yajL (Protein/nucleic acid deglycase 3) in Escherichia coli

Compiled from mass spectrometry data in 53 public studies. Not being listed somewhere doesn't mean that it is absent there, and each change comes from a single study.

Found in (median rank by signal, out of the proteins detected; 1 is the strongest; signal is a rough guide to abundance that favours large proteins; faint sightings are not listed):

- biofilm — no. 630 of 2400 (1 study)
- cultured cells (Escherichia coli with Escherichia phage hildybeyeler) — no. 970 of 2400 (1 study)
- cultured cells — no. 890 of 1900 (48 studies, middle half 790 to 980)
- cultured cells (Escherichia coli with Piromyces finnis) — no. 850 of 1600 (1 study)
- cultured cells (Escherichia coli with Escherichia virus T7) — no. 1500 of 2700 (1 study)

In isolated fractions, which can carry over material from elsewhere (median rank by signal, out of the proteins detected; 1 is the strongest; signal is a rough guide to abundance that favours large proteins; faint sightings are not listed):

- cultured cells, soluble fraction — no. 540 of 2100 (1 study)

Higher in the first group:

- early stationary phase vs exponential phase [Escherichia coli K-12 DH5α cells grown in M9LB medium]: 1.3x (n=3)
- tolC ybjP double deletion vs wild type, exponential phase [Escherichia coli BW25113 cells grown in Mueller Hinton broth, exponential phase]: 1.6x (n=3)

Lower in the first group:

- periplasmic hGH production (PhoA signal peptide) vs empty vector [Escherichia coli W3110 Δrha cells carrying a rhamnose-inducible expression vector, grown in LB]: 2.1x (n=3)
- 5x rnpA49 amplification vs rnpA49 parent, both at 40 C [Escherichia coli K-12 MG1655 cultures]: 2.2x (n=2)
- tusA deletion vs wild type [Escherichia coli BW25113 cells grown anaerobically in LB with nitrate]: 1.5x (n=3)
- mnmA deletion vs wild type [Escherichia coli BW25113 cells grown anaerobically in LB with nitrate]: 1.5x (n=3)
- corramycin (0.125x MIC) vs DMSO [Escherichia coli ATCC 25922 cells grown in LB to early stationary phase]: 1.7x (n=4)
- evolved K4Me1 vs K4e parental strain, during mevalonate production [engineered formatotrophic Escherichia coli K4 strains carrying the mevalonate pathway plasmid]: 1.6x (n=4)
- evolved K4Me2 vs K4e parental strain, during mevalonate production [engineered formatotrophic Escherichia coli K4 strains carrying the mevalonate pathway plasmid]: 2.1x (n=4)